## Grk5 – G protein-coupled receptor kinase 5, Rattus norvegicus

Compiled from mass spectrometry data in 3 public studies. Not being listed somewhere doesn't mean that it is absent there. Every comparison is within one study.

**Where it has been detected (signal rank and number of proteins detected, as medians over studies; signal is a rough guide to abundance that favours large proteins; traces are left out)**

- lateral septum — no. 1700 of 3800 (1 study)
- INS-1E cells — no. 6300 of 10000 (1 study)

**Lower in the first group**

- angiotumoroid (tumor cells plus microvascular fragments) vs tumor cell spheroid [angiotumoroids of primary rat breast tumor cells co-cultured with adipose-derived microvascular fragments in low-attachment culture vs spheroids of primary rat breast tumor cells grown in low-attachment culture]: 2.8-fold (n=4)